## Nt5c3a – 5'-nucleotidase, Rattus norvegicus

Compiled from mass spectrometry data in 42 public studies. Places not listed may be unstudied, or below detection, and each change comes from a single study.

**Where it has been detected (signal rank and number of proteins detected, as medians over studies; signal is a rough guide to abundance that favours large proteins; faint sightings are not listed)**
* left atrium [no. 590 of 5600 (1 study)]
* right atrium [no. 630 of 5700 (1 study)]
* left ventricle [no. 720 of 5400 (1 study)]
* right ventricle [no. 720 of 5300 (1 study)]
* INS-1E cells [no. 1400 of 10000 (1 study)]
* heart left ventricle [no. 880 of 3300 (3 studies, 760 to 1300)]
* cortical neurons [no. 1600 of 4700 (1 study)]
* frontal cortex [no. 1800 of 5800 (2 studies, 1600 to 2000)]
* heart [no. 1100 of 2100 (7 studies, 770 to 2000)]
* neurointermediate lobe of pituitary [no. 2000 of 7000 (1 study)]
* trigeminal ganglion [no. 2000 of 4800 (1 study)]
* kidney tubules [no. 2200 of 5900 (1 study)]
* primitive heart tube [no. 2500 of 7100 (1 study)]
* glomerulus [no. 2500 of 6200 (1 study)]
* hippocampus [no. 2400 of 5600 (5 studies, 2300 to 2800)]
* cerebellar white matter [no. 2300 of 4900 (1 study)]
* cultured neuronal cells [no. 2700 of 6300 (1 study)]
* spinal cord [no. 2900 of 6700 (2 studies, 1700 to 4000)]
* cardiomyocytes [no. 2400 of 4700 (2 studies, 2300 to 2600)]
* liver [no. 2100 of 3500 (2 studies)]
* heart primordium [no. 3000 of 7200 (1 study)]
* nucleus accumbens [no. 2900 of 5900 (2 studies, 1900 to 3900)]
* INS-1 cells [no. 2800 of 5000 (1 study)]
* medial prefrontal cortex [no. 2700 of 4500 (1 study)]
* PC12 cells [no. 2500 of 3600 (1 study)]
* R28 cells [no. 2800 of 4200 (1 study)]
* cerebellum molecular layer [no. 3100 of 5100 (1 study)]
* NR8383 cells [no. 3300 of 6000 (1 study)]
* bone marrow mesenchymal stromal cells [no. 4500 of 7300 (1 study)]

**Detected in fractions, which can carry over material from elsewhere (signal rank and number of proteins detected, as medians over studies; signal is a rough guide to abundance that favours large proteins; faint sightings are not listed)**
* INS-1E cells, cytoplasm [no. 850 of 6800 (1 study)]
* frontal cortex, synaptosomes [no. 1400 of 6700 (1 study)]
* L6 myoblasts, membranes [no. 1500 of 6200 (1 study)]
* INS-1E cells, membranes [no. 2000 of 9300 (1 study)]

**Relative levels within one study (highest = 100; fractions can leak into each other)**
* fractions of INS-1E cells: cytoplasm 100, whole 42, membranes 25, nucleus 8

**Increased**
* spontaneously hypertensive vs normotensive Wistar Kyoto rats at 30 weeks — cerebral arteries of spontaneously hypertensive rats vs cerebral arteries of Wistar Kyoto rats — 1.6-fold (n=4)

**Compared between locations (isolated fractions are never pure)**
* defect callus with scaffold vs contralateral bone, non-diabetic rats, 21 days — femoral bone tissue of rats — 1.3-fold lower (n=4)
* defect callus with scaffold vs contralateral bone, diabetic rats, 21 days — femoral bone tissue of rats — 1.5-fold lower (n=4)
* cytoplasm vs total lysate — Rattus norvegicus INS-1E cells — 1.8-fold higher (n=3)
* membrane fraction vs total lysate — Rattus norvegicus INS-1E cells — 2.1-fold lower (n=3)
* nucleus vs total lysate — Rattus norvegicus INS-1E cells — 5.5-fold lower (n=3)